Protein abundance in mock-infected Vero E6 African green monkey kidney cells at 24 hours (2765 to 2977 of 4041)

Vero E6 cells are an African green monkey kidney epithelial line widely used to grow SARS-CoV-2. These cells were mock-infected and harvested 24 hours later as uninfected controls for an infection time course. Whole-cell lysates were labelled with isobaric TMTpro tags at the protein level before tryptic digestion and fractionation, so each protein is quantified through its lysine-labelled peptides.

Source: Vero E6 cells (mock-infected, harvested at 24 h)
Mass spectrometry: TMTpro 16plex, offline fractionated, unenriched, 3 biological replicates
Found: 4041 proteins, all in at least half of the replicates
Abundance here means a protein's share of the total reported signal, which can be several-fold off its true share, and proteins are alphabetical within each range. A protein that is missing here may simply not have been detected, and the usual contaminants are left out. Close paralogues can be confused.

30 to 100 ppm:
gene	accession	protein
A0A0D9QZM0	A0A0D9QZM0	Aladin seven-bladed propeller domain-containing protein
A0A0D9QZR7	A0A0D9QZR7	DnaJ homolog subfamily A member 2
A0A0D9R6G9	A0A0D9R6G9	Cystatin domain-containing protein
A0A0D9R8T8	A0A0D9R8T8	Mago homolog B, exon junction complex subunit
A0A0D9RZR2	A0A0D9RZR2	CID domain-containing protein
A0A0D9S037	A0A0D9S037	SERPIN domain-containing protein
A0A0D9S0E7	A0A0D9S0E7	non-specific serine/threonine protein kinase
A0A0D9S5J4	A0A0D9S5J4	Cir_N domain-containing protein
A0A0D9S7B7	A0A0D9S7B7	Periphilin-1 C-terminal domain-containing protein
A0A0D9SCD2	A0A0D9SCD2	Pre-mRNA-splicing factor RBM22
ABCF3	A0A0D9RM90	ATP binding cassette subfamily F member 3
ABHD16A	A0A0D9R8E3	Abhydrolase domain containing 16A
ACBD3	A0A0D9RUW7	Acyl-CoA binding domain containing 3
ACBD5	A0A0D9RH91	Acyl-CoA binding domain containing 5
AGK	A0A0D9R704	Acylglycerol kinase
AKT1	A0A0D9RBG0	Non-specific serine/threonine protein kinase
ALG11	A0A0D9RYL5	ALG11 alpha-1,2-mannosyltransferase
ALG5	A0A0D9RZ51	ALG5 dolichyl-phosphate beta-glucosyltransferase
ANAPC2	A0A0D9RVE1	Anaphase promoting complex subunit 2
ANAPC5	A0A0D9S4N8	Anaphase promoting complex subunit 5
ARHGAP12	A0A0D9RGS7	Rho GTPase activating protein 12
ARHGEF7	A0A0D9RY05	Rho guanine nucleotide exchange factor 7
ATP6V1H	A0A0D9RQC5	V-type proton ATPase subunit H
ATP9B	A0A0D9S072	Phospholipid-transporting ATPase
BABAM2	A0A0D9RD11	BRISC and BRCA1 A complex member 2
BCAT1	A0A0D9R689	Branched-chain-amino-acid aminotransferase
BCL9L	A0A0D9S3P6	BCL9 like
BDH2	A0A0D9QVK4	3-hydroxybutyrate dehydrogenase 2
BICC1	A0A0D9R4M7	BicC family RNA binding protein 1
BLVRA	A0A0D9RSE1	Biliverdin reductase A
BORCS6	A0A0D9S9A1	BLOC-1 related complex subunit 6
BUB1B	A0A0D9R4T1	BUB1 N-terminal domain-containing protein
C12orf45	A0A0D9S2G0	Chromosome 12 open reading frame 45
CACNA2D1	A0A0D9RHZ3	Calcium voltage-gated channel auxiliary subunit alpha2delta 1
CAMLG	A0A0D9RLY0	Calcium signal-modulating cyclophilin ligand
CDK16	A0A0D9RMH9	Cyclin dependent kinase 16
CLN8	A0A0D9RWT5	CLN8 transmembrane ER and ERGIC protein
CLU	A0A0D9RTW6	Clusterin
CMIP	A0A0D9S178	C-Maf inducing protein
COG3	A0A0D9RYV2	Component of oligomeric golgi complex 3
COPS7B	A0A0D9R2S4	COP9 signalosome subunit 7B
CPD	A0A0D9R396	Carboxypeptidase D
CRMP1	A0A0D9RUE7	Collapsin response mediator protein 1
CUL7	A0A0D9RGM3	Cullin 7
DCP1B	A0A0D9RG16	Decapping mRNA 1B
DENND5A	A0A0D9QWS5	DENN domain containing 5A
DNAJC30	A0A0D9SDP8	DnaJ heat shock protein family (Hsp40) member C30
DNM1	A0A0D9RNL6	Dynamin 1
DPCD	A0A0D9QZN6	Deleted in primary ciliary dyskinesia homolog (mouse)
DPYSL5	A0A0D9RAC1	Dihydropyrimidinase like 5
EIF1AD	A0A0D9R6V9	Eukaryotic translation initiation factor 1A domain containing
EIF3J	A0A0D9SBC9	Eukaryotic translation initiation factor 3 subunit J
EIF3M	A0A0D9QYY5	Eukaryotic translation initiation factor 3 subunit M
ELL	A0A0D9QZ68	Elongation factor for RNA polymerase II
ELOA	A0A0D9S889	Elongin A
EML4	A0A0D9RJB8	EMAP like 4
ENPP1	A0A0D9RVT2	Ectonucleotide pyrophosphatase/phosphodiesterase 1
ENTR1	A0A0D9RTE7	Endosome associated trafficking regulator 1
ETV6	A0A0D9R8G7	ETS variant 6
EXOSC10	A0A0D9S8M9	Exosome component 10
EXT2	A0A0D9QZS3	Exostosin glycosyltransferase 2
EZH2	A0A0D9R3X6	Enhancer of zeste 2 polycomb repressive complex 2 subunit
FAM114A2	A0A0D9REL7	Family with sequence similarity 114 member A2
FBXO30	A0A0D9RX19	F-box protein 30
FCHO2	A0A0D9RSP9	FCH domain only 2
FKBP11	A0A0D9R1N6	Peptidylprolyl isomerase
FKBPL	A0A0D9SD80	FKBP prolyl isomerase like
FLYWCH2	A0A0D9RD97	FLYWCH family member 2
FN3KRP	A0A0D9S504	Fructosamine 3 kinase related protein
FOXP1	A0A0D9RGN9	Fork-head domain-containing protein
FRMD4A	A0A0D9RKX6	FERM domain containing 4A
GCC2	A0A0D9RWT3	GRIP and coiled-coil domain containing 2
GDAP1	A0A0D9RM17	Ganglioside induced differentiation associated protein 1
GLB1	A0A0D9RAW8	Beta-galactosidase
GNPDA1	A0A0D9RIZ7	Glucosamine-6-phosphate isomerase
GPAT4	A0A0D9RRE9	Glycerol-3-phosphate acyltransferase 4
GPATCH1	A0A0D9QXF1	G-patch domain containing 1
GPD2	A0A0D9RTU2	Glycerol-3-phosphate dehydrogenase
HBS1L	A0A0D9RW13	HBS1 like translational GTPase
HIBCH	A0A0D9RIL4	3-hydroxyisobutyryl-CoA hydrolase, mitochondrial
HLCS	A0A0D9R854	Holocarboxylase synthetase
HS1BP3	A0A0D9R6X1	HCLS1 binding protein 3
HSD17B10	A0A0D9RJE2	Hydroxysteroid 17-beta dehydrogenase 10
HTATSF1	A0A0D9R578	HIV-1 Tat specific factor 1
IFT122	A0A0D9R9M3	Intraflagellar transport 122
IFT172	A0A0D9RCE2	Intraflagellar transport 172
INHBA	A0A0D9RRZ8	Inhibin subunit beta A
INPP5B	A0A0D9S7Q5	Inositol polyphosphate-5-phosphatase B
IRF2BPL	A0A0D9SDY4	Interferon regulatory factor 2 binding protein like
ITFG1	A0A0D9QZP1	Integrin alpha FG-GAP repeat containing 1
JADE1	A0A0D9S0U7	Jade family PHD finger 1
KIAA1191	A0A0D9RAQ0	Putative monooxygenase p33MONOX
KRIT1	A0A0D9RJG3	Krev interaction trapped protein 1
LENG8	A0A0D9S5L9	Leukocyte receptor cluster member 8
LGALS3BP	A0A0D9S488	Galectin 3 binding protein
LGMN	A0A0D9RFR3	Legumain
LIMD2	A0A0D9QV51	LIM domain containing 2
LNPEP	A0A0D9RP61	Leucyl and cystinyl aminopeptidase
LRRN4CL	A0A0D9SCU7	LRRN4 C-terminal like
LTBP3	A0A0D9R657	Latent transforming growth factor beta binding protein 3
MAN1B1	A0A0D9RV84	alpha-1,2-Mannosidase
MAP2K4	A0A0D9R9T4	Mitogen-activated protein kinase kinase 4
MB21D2	A0A0D9R9A8	Mab-21 domain containing 2
MED18	A0A0D9S812	Mediator of RNA polymerase II transcription subunit 18
MED30	A0A0D9REQ4	Mediator complex subunit 30
MFN1	A0A0D9RKM7	Mitofusin 1
MIF	A0A0D9RF48	Macrophage migration inhibitory factor
MLF1	A0A0D9RI99	Myeloid leukemia factor 1
MORC3	A0A0D9R8G9	MORC family CW-type zinc finger 3
MRGBP	A0A0D9RU80	MRG domain binding protein
MRPL9	A0A0D9S5S5	Mitochondrial ribosomal protein L9
MRPS34	A0A0D9RGA0	Mitochondrial ribosomal protein S34
MTMR1	A0A0D9R462	Myotubularin related protein 1
NAGLU	A0A0D9S1S7	N-acetyl-alpha-glucosaminidase
NCOR1	A0A0D9R8B4	Nuclear receptor corepressor 1
NDUFV3	A0A0D9R6S3	NADH:ubiquinone oxidoreductase subunit V3
NET1	A0A0D9RMK0	Neuroepithelial cell transforming 1
NHSL3	A0A0D9S7W3	NHS like 3
NME3	A0A0D9RGC0	Nucleoside diphosphate kinase
NQO2	A0A0D9R4E9	N-ribosyldihydronicotinamide:quinone reductase 2
NUBP1	A0A0D9R7X3	Nucleotide binding protein 1
NUP37	A0A0D9S1J6	Nucleoporin 37
OARD1	A0A0D9RFK9	O-acyl-ADP-ribose deacylase 1
OGFOD3	A0A0D9S4X7	2-oxoglutarate and iron dependent oxygenase domain containing 3
OPTN	A0A0D9RL63	Optineurin
PAIP2	A0A0D9RKV8	Poly(A) binding protein interacting protein 2
PALM2-AKAP2	A0A0D9RH70	PALM2-AKAP2 fusion
PARP12	A0A0D9R7E8	Poly(ADP-ribose) polymerase family member 12
PBXIP1	A0A0D9S5C8	PBX homeobox interacting protein 1
PCCA	A0A0D9RY36	Propionyl-CoA carboxylase subunit alpha
PDK2	A0A0D9QYT8	Protein-serine/threonine kinase
PDLIM4	A0A0D9RMZ2	PDZ and LIM domain 4
PDPK1	A0A0D9S0A5	3-phosphoinositide dependent protein kinase 1
PDRG1	A0A0D9RJV2	P53 and DNA damage regulated 1
PIBF1	A0A0D9RYF3	Progesterone immunomodulatory binding factor 1
PIR	A0A0D9RR29	Pirin
PLEKHG4	A0A0D9QV40	Pleckstrin homology and RhoGEF domain containing G4
PMPCB	A0A0D9RH56	Peptidase, mitochondrial processing beta subunit
PPFIBP1	A0A0D9R5H7	PPFIA binding protein 1
PPP1R11	A0A0D9R6Y0	Protein phosphatase 1 regulatory inhibitor subunit 11
PRDX3	A0A0D9QXJ1	Thioredoxin domain-containing protein
PRUNE1	A0A0D9RZJ9	Prune exopolyphosphatase 1
PSMG2	A0A0D9RY41	Proteasome assembly chaperone 2
PYM1	A0A0D9QZ19	PYM homolog 1, exon junction complex associated factor
RABEPK	A0A0D9RME8	Rab9 effector protein with kelch motifs
RAD54B	A0A0D9RJR7	DNA repair and recombination protein RAD54B
RALGAPB	A0A0D9RN04	Ral GTPase activating protein non-catalytic beta subunit
RALY	A0A0D9RI90	RALY heterogeneous nuclear ribonucleoprotein
RASAL2	A0A0D9RHY0	RAS protein activator like 2
RBM33	A0A0D9R2D7	RNA binding motif protein 33
RIN3	A0A0D9RFR7	Ras and Rab interactor 3
RNASEH1	A0A0D9R3P1	Ribonuclease H1
RNF216	A0A0D9RYL1	Ring finger protein 216
RPUSD2	A0A0D9R5B7	RNA pseudouridine synthase domain containing 2
RRP1	A0A0D9R6G1	Ribosomal RNA processing 1
RSBN1L	A0A0D9RHC2	Round spermatid basic protein 1 like
RSF1	A0A0D9QUZ4	Remodeling and spacing factor 1
SAMD4B	A0A0D9QV47	Sterile alpha motif domain containing 4B
SDC4	A0A0D9RPF5	Syndecan
SEC13	A0A0D9RCC5	SEC13 homolog, nuclear pore and COPII coat complex component
SEC24C	A0A0D9R977	SEC24 homolog C, COPII coat complex component
SEC61A1	A0A0D9R899	SEC61 translocon alpha 1 subunit
SEMA3C	A0A0D9RHL4	Semaphorin 3C
SERPINI1	A0A0D9RJA0	Serpin family I member 1
SH3BP1	A0A0D9R4N6	SH3 domain binding protein 1
SH3RF1	A0A0D9S229	SH3 domain containing ring finger 1
SLC25A22	A0A0D9RE54	Solute carrier family 25 member 22
SLC9A7	A0A0D9RMT6	Sodium/hydrogen exchanger
SMG8	A0A0D9R0M3	SMG8 nonsense mediated mRNA decay factor
SNX5	A0A0D9RGL8	Sorting nexin
SPAG1	A0A0D9RI38	Sperm associated antigen 1
SPATS2L	A0A0D9RFZ5	Spermatogenesis associated serine rich 2 like
SPINDOC	A0A0D9R3H0	Spindlin interactor and repressor of chromatin binding
SREK1IP1	A0A0D9RTW1	SREK1 interacting protein 1
SRFBP1	A0A0D9RQ72	Serum response factor binding protein 1
SRGAP2	A0A0D9RQX3	SLIT-ROBO Rho GTPase-activating protein 2
STK38L	A0A0D9R5M2	Non-specific serine/threonine protein kinase
STX16	A0A0D9RSR3	Syntaxin 16
TBC1D25	A0A0D9RLC4	TBC1 domain family member 25
TBC1D2B	A0A0D9RQH3	TBC1 domain family member 2B
TFCP2	A0A0D9R0S6	Transcription factor CP2
TMEM209	A0A0D9RBW7	Transmembrane protein 209
TOM1L1	A0A0D9QZQ3	Target of myb1 like 1 membrane trafficking protein
TOP3A	A0A0D9R6S9	DNA topoisomerase
TOPBP1	A0A0D9RE50	DNA topoisomerase II binding protein 1
TRAM1	A0A0D9RMZ5	Translocating chain-associated membrane protein
TRAPPC12	A0A0D9R3N2	Trafficking protein particle complex 12
TSEN54	A0A0D9QXN5	tRNA splicing endonuclease subunit 54
TSTA3	A0A0D9R9B6	Tissue specific transplantation antigen P35B
TTK	A0A0D9RXV7	TTK protein kinase
TTPAL	A0A0D9RNS9	Alpha tocopherol transfer protein like
UBAP2L	A0A0D9S5G4	Ubiquitin associated protein 2 like
UBE2G1	A0A0D9RL78	Ubiquitin conjugating enzyme E2 G1
UBE2K	A0A0D9RWM0	Ubiquitin conjugating enzyme E2 K
UBL4A	A0A0D9R340	Ubiquitin like 4A
UBXN7	A0A0D9R8B7	UBX domain protein 7
UGGT2	A0A0D9RY64	UDP-glucose glycoprotein glucosyltransferase 2
UNC93B1	A0A0D9R8R6	Unc-93 homolog B1, TLR signaling regulator
USP36	A0A0D9S483	Ubiquitin specific peptidase 36
VANGL1	A0A0D9S656	Vang-like protein
VAPB	A0A0D9RSP8	VAMP associated protein B and C
VCAN	A0A0D9RQS8	Versican
VKORC1L1	A0A0D9S0B7	Vitamin K epoxide reductase complex subunit 1 like 1
VPS33A	A0A0D9S4W0	Vacuolar protein sorting-associated protein 33A
VTI1B	A0A0D9RLE6	Vesicle transport through interaction with t-SNAREs 1B
WDR75	A0A0D9RIZ9	WD repeat domain 75
WWC2	A0A0D9S2B6	WW and C2 domain containing 2
XPNPEP1	A0A0D9SAV6	X-prolyl aminopeptidase 1
XPNPEP3	A0A0D9R0M0	X-prolyl aminopeptidase 3
XPO6	A0A0D9R249	Exportin 6
YIPF3	A0A0D9RHF2	Yip1 domain family member 3
ZFP36L1	A0A0D9RL01	ZFP36 ring finger protein like 1
ZKSCAN1	A0A0D9RZ13	Zinc finger with KRAB and SCAN domains 1